# Probable protein BRICK1 (brk1), Danio rerio [Q6IQ86]

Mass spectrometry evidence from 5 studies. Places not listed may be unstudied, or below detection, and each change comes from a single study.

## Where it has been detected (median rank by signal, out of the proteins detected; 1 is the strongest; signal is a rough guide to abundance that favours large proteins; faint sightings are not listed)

* retina | #390 of 1300 (1 study)
* endothelial cells | #950 of 2000 (1 study)
* larval trunk | #2300 of 5700 (1 study)
* ventricle | #2500 of 5000 (1 study)
* sperm | #2500 of 4700 (1 study)
* atrium | #2800 of 5300 (1 study)